# OsJ_05035 – RNA helicase, Oryza sativa

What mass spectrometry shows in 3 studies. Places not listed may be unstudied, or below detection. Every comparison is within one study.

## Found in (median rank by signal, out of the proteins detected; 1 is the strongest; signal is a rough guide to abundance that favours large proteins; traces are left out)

- cultured cells  #23 of 1900 (1 study)
- leaf  #1700 of 7700 (2 studies, 1400 to 2000)
- seed  #1900 of 6000 (1 study)